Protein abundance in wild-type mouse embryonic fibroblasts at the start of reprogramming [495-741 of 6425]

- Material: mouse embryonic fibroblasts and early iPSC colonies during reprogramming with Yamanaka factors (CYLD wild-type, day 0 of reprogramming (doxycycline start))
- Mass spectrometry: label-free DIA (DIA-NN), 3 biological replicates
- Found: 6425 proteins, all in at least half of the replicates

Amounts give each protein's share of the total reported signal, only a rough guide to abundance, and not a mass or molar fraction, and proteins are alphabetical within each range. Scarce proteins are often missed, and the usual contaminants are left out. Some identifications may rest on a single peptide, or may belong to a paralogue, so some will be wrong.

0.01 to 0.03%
- 4931408C20Rik (RIKEN cDNA 4931408C20 gene) [E9PWP9]
- Acaa1a (3-ketoacyl-CoA thiolase A, peroxisomal) [Q921H8]
- Acat1 (Acetyl-CoA acetyltransferase, mitochondrial) [Q8QZT1]
- Acot7 (Cytosolic acyl coenzyme A thioester hydrolase) [Q91V12]
- Actr1a (Alpha-centractin) [P61164]
- Actr2 (Actin-related protein 2) [P61161]
- Aftph (Aftiphilin) [Q80WT5]
- Ahcy (Adenosylhomocysteinase) [P50247]
- Aimp1 (Aminoacyl tRNA synthase complex-interacting multifunctional protein 1) [P31230]
- Ak2 (Adenylate kinase 2, mitochondrial) [Q9WTP6]
- Akr1b1 (Aldo-keto reductase family 1 member B1) [P45376]
- Akr7a2 (Aflatoxin B1 aldehyde reductase member 2) [Q8CG76]
- Anxa4 (Annexin A4) [P97429]
- Arpc5 (Actin-related protein 2/3 complex subunit 5) [Q9CPW4]
- Ass1 (Argininosuccinate synthase) [P16460]
- Atp1b3 (Sodium/potassium-transporting ATPase subunit beta-3) [P97370]
- Atp5mf (ATP synthase F(0) complex subunit f, mitochondrial) [P56135]
- Atp5pd (ATP synthase peripheral stalk subunit d, mitochondrial) [Q9DCX2]
- Atp6v0c (V-type proton ATPase 16 kDa proteolipid subunit c) [P63082]
- Atxn2 (Ataxin-2) [O70305]
- Bcap31 (B-cell receptor-associated protein 31) [Q61335]
- Bzw1 (eIF5-mimic protein 2) [Q9CQC6]
- C1qbp (Complement component 1 Q subcomponent-binding protein, mitochondrial) [O35658]
- Calu (Calumenin) [O35887]
- Cand1 (Cullin-associated NEDD8-dissociated protein 1) [Q6ZQ38]
- Cav2 (Caveolin-2) [Q9WVC3]
- Cdc5l (Cell division cycle 5-like protein) [Q6A068]
- Cdk1 (Cyclin-dependent kinase 1) [P11440]
- Cers2 (Ceramide synthase 2) [Q924Z4]
- Chchd2l (Coiled-coil-helix-coiled-coil-helix domain-containing 2-like) [B2RPU8]
- Chchd3 (MICOS complex subunit Mic19) [Q9CRB9]
- Ckb (Creatine kinase B-type) [Q04447]
- Col5a1 (Collagen alpha-1(V) chain) [O88207]
- Copb1 (Coatomer subunit beta) [Q9JIF7]
- Copg1 (Coatomer subunit gamma-1) [Q9QZE5]
- Cops5 (COP9 signalosome complex subunit 5) [O35864]
- Cox6b1 (Cytochrome c oxidase subunit 6B1) [P56391]
- Cpne1 (Copine-1) [Q8C166]
- Crip2 (Cysteine-rich protein 2) [Q9DCT8]
- Csde1 (Cold shock domain-containing protein E1) [Q91W50]
- Cspg4 (Chondroitin sulfate proteoglycan 4) [Q8VHY0]
- Ctnnd1 (Catenin delta-1) [P30999]
- Ctsd (Cathepsin D) [P18242]
- Ctsl (Procathepsin L) [P06797]
- Cttn (Src substrate cortactin) [Q60598]
- Cyb5r1 (NADH-cytochrome b5 reductase 1) [Q9DB73]
- Cyb5r3 (NADH-cytochrome b5 reductase 3) [Q9DCN2]
- Dars1 (Aspartate--tRNA ligase, cytoplasmic) [Q922B2]
- Ddost (Dolichyl-diphosphooligosaccharide--protein glycosyltransferase 48 kDa subunit) [O54734]
- Ddx1 (ATP-dependent RNA helicase DDX1) [Q91VR5]
- Ddx6 (Probable ATP-dependent RNA helicase DDX6) [P54823]
- Diaph1 (Protein diaphanous homolog 1) [O08808]
- Dnaja1 (DnaJ homolog subfamily A member 1) [P63037]
- Dst (Dystonin) [Q91ZU6]
- Dync1li1 (Cytoplasmic dynein 1 light intermediate chain 1) [Q8R1Q8]
- Dynll1/Dynll2 (Dynein light chain 1, cytoplasmic) [P63168]
- Eef1b (Elongation factor 1-beta) [O70251]
- Ehd1 (EH domain-containing protein 1) [Q9WVK4]
- Eif3c (Eukaryotic translation initiation factor 3 subunit C) [Q8R1B4]
- Eif3e (Eukaryotic translation initiation factor 3 subunit E) [P60229]
- Eif3f (Eukaryotic translation initiation factor 3 subunit F) [Q9DCH4]
- Eif3h (Eukaryotic translation initiation factor 3 subunit H) [Q91WK2]
- Eif3j1/Eif3j2 (Eukaryotic translation initiation factor 3 subunit J-A) [Q3UGC7]
- Eif3m (Eukaryotic translation initiation factor 3 subunit M) [Q99JX4]
- Eif4a3 (Eukaryotic initiation factor 4A-III) [Q91VC3]
- Elavl1 (ELAV-like protein 1) [P70372]
- Eloc (Elongin-C) [P83940]
- Epb41l2 (Band 4.1-like protein 2) [O70318]
- Ephx1 (Epoxide hydrolase 1) [Q9D379]
- Ergic1 (Endoplasmic reticulum-Golgi intermediate compartment protein 1) [Q9DC16]
- Esyt1 (Extended synaptotagmin-1) [Q3U7R1]
- Esyt2 (Extended synaptotagmin-2) [Q3TZZ7]
- Etf1 (Eukaryotic peptide chain release factor subunit 1) [Q8BWY3]
- Exo1 (Exonuclease 1) [Q9QZ11]
- Fabp5 (Fatty acid-binding protein 5) [Q05816]
- Fermt2 (Fermitin family homolog 2) [Q8CIB5]
- Fh (Fumarate hydratase, mitochondrial) [P97807]
- Filip1l (Filamin A-interacting protein 1-like) [Q6P6L0]
- Galk1 (Galactokinase) [Q9R0N0]
- Galnt2 (Polypeptide N-acetylgalactosaminyltransferase 2) [Q6PB93]
- Gars1 (Glycine--tRNA ligase) [Q9CZD3]
- Gart (Trifunctional purine biosynthetic protein adenosine-3) [Q64737]
- Gdi1/Gdi2 (Rab GDP dissociation inhibitor alpha) [P50396]
- Gdi2 (Rab GDP dissociation inhibitor beta) [Q61598]
- Gnai1/Gnai2 (Guanine nucleotide-binding protein G(i) subunit alpha-1) [B2RSH2]
- Gnb4/Gnb1/Gnb2 (Guanine nucleotide-binding protein subunit beta-4) [P29387]
- Golgb1 (Golgi autoantigen, golgin subfamily b, macrogolgin 1) [E9PVZ8]
- Gpd2 (Glycerol-3-phosphate dehydrogenase, mitochondrial) [Q64521]
- H1-4 (Histone H1.4) [P43274]
- H1-5 (Histone H1.5) [P43276]
- Hadha (Trifunctional enzyme subunit alpha, mitochondrial) [Q8BMS1]
- Hdac1/Hdac2 (Histone deacetylase 1) [O09106]
- Hmgn2 (Non-histone chromosomal protein HMG-17) [P09602]
- Hnrnpd (Heterogeneous nuclear ribonucleoprotein D0) [Q60668]
- Hsd17b12 (Very-long-chain 3-oxoacyl-CoA reductase) [O70503]
- Hsd17b4 (Peroxisomal multifunctional enzyme type 2) [P51660]
- Hspb1 (Heat shock protein beta-1) [P14602]
- Hsph1 (Heat shock protein 105 kDa) [Q61699]
- Iars1 (Isoleucine--tRNA ligase, cytoplasmic) [Q8BU30]
- Idh2 (Isocitrate dehydrogenase [NADP], mitochondrial) [P54071]
- Idh3g (Isocitrate dehydrogenase [NAD] subunit gamma 1, mitochondrial) [P70404]
- Ifitm3 (Interferon-induced transmembrane protein 3) [Q9CQW9]
- Igf2bp2 (Insulin-like growth factor 2 mRNA-binding protein 2) [Q5SF07]
- Igf2bp3 (Insulin-like growth factor 2 mRNA-binding protein 3) [Q9CPN8]
- Inf2 (Inverted formin-2) [Q0GNC1]
- Iqgap1 (Ras GTPase-activating-like protein IQGAP1) [Q9JKF1]
- Khsrp (Far upstream element-binding protein 2) [Q3U0V1]
- Kpna2 (Importin subunit alpha-1) [P52293]
- Kpna6/Kpna1 (Importin subunit alpha-7) [O35345]
- Lamp2 (Lysosome-associated membrane glycoprotein 2) [P17047]
- Lap3 (Cytosol aminopeptidase) [Q9CPY7]
- Lgals3 (Galectin-3) [P16110]
- Lima1 (LIM domain and actin-binding protein 1) [Q9ERG0]
- Lox (Protein-lysine 6-oxidase) [P28301]
- Lpp (Lipoma-preferred partner homolog) [Q8BFW7]
- Lrp1 (Prolow-density lipoprotein receptor-related protein 1) [Q91ZX7]
- Lrrc59 (Leucine-rich repeat-containing protein 59) [Q922Q8]
- Lrrfip1 (Leucine-rich repeat flightless-interacting protein 1) [Q3UZ39]
- Luc7l2/Luc7l (Putative RNA-binding protein Luc7-like 2) [Q7TNC4]
- Macroh2a1 (Core histone macro-H2A.1) [Q9QZQ8]
- Map4k4 (Mitogen-activated protein kinase kinase kinase kinase 4) [P97820]
- Mat2a (S-adenosylmethionine synthase isoform type-2) [Q3THS6]
- Mcm3 (DNA replication licensing factor MCM3) [P25206]
- Mcm5 (DNA replication licensing factor MCM5) [P49718]
- Mprip (Myosin phosphatase Rho-interacting protein) [P97434]
- Mtap (S-methyl-5'-thioadenosine phosphorylase) [Q9CQ65]
- Mtdh (Protein LYRIC) [Q80WJ7]
- Mydgf (Myeloid-derived growth factor) [Q9CPT4]
- Myo1d (Unconventional myosin-Id) [Q5SYD0]
- Myof (Myoferlin) [Q69ZN7]
- Naa50 (N-alpha-acetyltransferase 50) [Q6PGB6]
- Nasp (Nuclear autoantigenic sperm protein) [Q99MD9]
- Ndufb4 (NADH dehydrogenase [ubiquinone] 1 beta subcomplex subunit 4) [Q9CQC7]
- Niban2 (Protein Niban 2) [Q8R1F1]
- Nolc1 (Nucleolar and coiled-body phosphoprotein 1) [E9Q5C9]
- Nudt21 (Cleavage and polyadenylation specificity factor subunit 5) [Q9CQF3]
- P4ha1 (Prolyl 4-hydroxylase subunit alpha-1) [Q60715]
- P4ha2 (Prolyl 4-hydroxylase subunit alpha-2) [Q60716]
- Pafah1b1 (Platelet-activating factor acetylhydrolase IB subunit beta) [P63005]
- Park7 (Parkinson disease protein 7 homolog) [Q99LX0]
- Pcbp4/Pcbp1/Pcbp2 (Poly(rC)-binding protein 4) [P57724]
- Pcnp (PEST proteolytic signal-containing nuclear protein) [Q6P8I4]
- Pdha1 (Pyruvate dehydrogenase E1 component subunit alpha, somatic form, mitochondrial) [P35486]
- Pdhb (Pyruvate dehydrogenase E1 component subunit beta, mitochondrial) [Q9D051]
- Pebp1 (Phosphatidylethanolamine-binding protein 1) [P70296]
- Per3 (Period circadian protein homolog 3) [O70361]
- Pgd (6-phosphogluconate dehydrogenase, decarboxylating) [Q9DCD0]
- Pgrmc1 (Membrane-associated progesterone receptor component 1) [O55022]
- Phb1 (Prohibitin 1) [P67778]
- Phf5a (PHD finger-like domain-containing protein 5A) [P83870]
- Pin1 (Peptidyl-prolyl cis-trans isomerase NIMA-interacting 1) [Q9QUR7]
- Plp2 (Proteolipid protein 2) [Q9R1Q7]
- Por (NADPH--cytochrome P450 reductase) [P37040]
- Pou5f1 (POU domain, class 5, transcription factor 1) [P20263]
- Ppp1ca/Ppp1cb/Ppp1cc (Serine/threonine-protein phosphatase PP1-alpha catalytic subunit) [P62137]
- Ppp1cb (Serine/threonine-protein phosphatase PP1-beta catalytic subunit) [P62141]
- Ppp1r12a (Protein phosphatase 1 regulatory subunit 12A) [Q9DBR7]
- Ppp2cb/Ppp2ca (Serine/threonine-protein phosphatase 2A catalytic subunit beta isoform) [P62715]
- Prdx4 (Peroxiredoxin-4) [O08807]
- Prdx6 (Peroxiredoxin-6) [O08709]
- Prpf19 (Pre-mRNA-processing factor 19) [Q99KP6]
- Prrc2c (Protein PRRC2C) [Q3TLH4]
- Psma4 (Proteasome subunit alpha type-4) [Q9R1P0]
- Psma5 (Proteasome subunit alpha type-5) [Q9Z2U1]
- Psma7 (Proteasome subunit alpha type-7) [Q9Z2U0]
- Psmb6 (Proteasome subunit beta type-6) [Q60692]
- Psmc6 (26S proteasome regulatory subunit 10B) [P62334]
- Psmd12 (26S proteasome non-ATPase regulatory subunit 12) [Q9D8W5]
- Psmd4 (26S proteasome non-ATPase regulatory subunit 4) [O35226]
- Psmd7 (26S proteasome non-ATPase regulatory subunit 7) [P26516]
- Ptk7 (Inactive tyrosine-protein kinase 7) [Q8BKG3]
- Ptms (Parathymosin) [Q9D0J8]
- Rab11a (Ras-related protein Rab-11A) [P62492]
- Rab11b/Rab11a (Ras-related protein Rab-11B) [P46638]
- Rab1b (Ras-related protein Rab-1B) [Q9D1G1]
- Rab2a (Ras-related protein Rab-2A) [P53994]
- Rab33b (Ras-related protein Rab-33B) [O35963]
- Rab7a (Ras-related protein Rab-7a) [P51150]
- Rars1 (Arginine--tRNA ligase, cytoplasmic) [Q9D0I9]
- Rbbp4/Rbbp7 (Histone-binding protein RBBP4) [Q60972]
- Rbmxl1 (RNA binding motif protein, X-linked-like-1) [Q91VM5]
- Rcor2/Rbmx (REST corepressor 2) [Q8C796]
- Rer1 (Protein RER1) [Q9CQU3]
- Rnf113a2 (Ring finger protein 113A2) [Q14B01]
- Rnh1 (Ribonuclease inhibitor) [Q91VI7]
- Rpl36 (Large ribosomal subunit protein eL36) [P47964]
- Rpl37 (Large ribosomal subunit protein eL37) [Q9D823]
- Rplp0 (Large ribosomal subunit protein uL10) [P14869]
- Rps24 (Small ribosomal subunit protein eS24) [P62849]
- Rps27 (Small ribosomal subunit protein eS27) [Q6ZWU9]
- Rps27l (Small ribosomal subunit protein eS27-like) [Q6ZWY3]
- Rrm1 (Ribonucleoside-diphosphate reductase large subunit) [P07742]
- Rtcb (RNA-splicing ligase RtcB homolog) [Q99LF4]
- Ruvbl2 (RuvB-like 2) [Q9WTM5]
- S100a11 (Protein S100-A11) [P50543]
- Safb (Scaffold attachment factor B1) [D3YXK2]
- Sec23a (Protein transport protein Sec23A) [Q01405]
- Sec23ip (SEC23-interacting protein) [Q6NZC7]
- Sec61a1 (Protein transport protein Sec61 subunit alpha isoform 1) [P61620]
- Sec62 (Translocation protein SEC62) [Q8BU14]
- Serpinb6 (Serpin B6) [Q60854]
- Serpine2 (Glia-derived nexin) [Q07235]
- Sf3b1 (Splicing factor 3B subunit 1) [Q99NB9]
- Sfxn3 (Sideroflexin-3) [Q91V61]
- Sh3bgrl (Adapter Sh3bgrl) [Q9JJU8]
- Smim15 (Small integral membrane protein 15) [Q3UTD9]
- Smurf2/Nedd4/Nedd4l/… (E3 ubiquitin-protein ligase SMURF2) [A2A5Z6]
- Snrpa1 (U2 small nuclear ribonucleoprotein A') [P57784]
- Snrpd3 (Small nuclear ribonucleoprotein Sm D3) [P62320]
- Snx9 (Sorting nexin-9) [Q91VH2]
- Soat1 (Sterol O-acyltransferase 1) [Q61263]
- Sod1 (Superoxide dismutase [Cu-Zn]) [P08228]
- Sparc (SPARC) [P07214]
- Srpk1 (SRSF protein kinase 1) [O70551]
- Srsf2 (Serine/arginine-rich splicing factor 2) [Q62093]
- Ssr3 (Translocon-associated protein subunit gamma) [Q9DCF9]
- Syncrip (Heterogeneous nuclear ribonucleoprotein Q) [Q7TMK9]
- Taf1c (TATA box-binding protein-associated factor RNA polymerase I subunit C) [Q6PDZ2]
- Taldo1 (Transaldolase) [Q93092]
- Tbcb (Tubulin-folding cofactor B) [Q9D1E6]
- Tm9sf2 (Transmembrane 9 superfamily member 2) [P58021]
- Tm9sf3 (Transmembrane 9 superfamily member 3) [Q9ET30]
- Tmed10 (Transmembrane emp24 domain-containing protein 10) [Q9D1D4]
- Tmem214 (Transmembrane protein 214) [Q8BM55]
- Tmem43 (Transmembrane protein 43) [Q9DBS1]
- Tmx1 (Thioredoxin-related transmembrane protein 1) [Q8VBT0]
- Tns1/Tns3/Tns2 (Tensin-1) [E9Q0S6]
- Tomm20 (Mitochondrial import receptor subunit TOM20 homolog) [Q9DCC8]
- Top1 (DNA topoisomerase 1) [Q04750]
- Tpd52l2 (Tumor protein D54) [Q9CYZ2]
- Tpr (Nucleoprotein TPR) [F6ZDS4]
- Trap1 (Heat shock protein 75 kDa, mitochondrial) [Q9CQN1]
- Trim28 (Transcription intermediary factor 1-beta) [Q62318]
- Txndc5 (Thioredoxin domain-containing protein 5) [Q91W90]
- U2af2 (Splicing factor U2AF 65 kDa subunit) [P26369]
- Uba1 (Ubiquitin-like modifier-activating enzyme 1) [Q02053]
- Uba2 (SUMO-activating enzyme subunit 2) [Q9Z1F9]
- Ube2l3 (Ubiquitin-conjugating enzyme E2 L3) [P68037]
- Uggt1 (UDP-glucose:glycoprotein glucosyltransferase 1) [Q6P5E4]
- Uqcrc1 (Cytochrome b-c1 complex subunit 1, mitochondrial) [Q9CZ13]
- Uso1 (General vesicular transport factor p115) [Q9Z1Z0]
- Usp14 (Ubiquitin carboxyl-terminal hydrolase 14) [Q9JMA1]
- Vamp3 (Vesicle-associated membrane protein 3) [P63024]
- Vars1 (Valine--tRNA ligase) [Q9Z1Q9]
- Ywhab (14-3-3 protein beta/alpha) [Q9CQV8]
- Ywhah (14-3-3 protein eta) [P68510]
- Znf706 (Zinc finger protein 706) [Q9D115]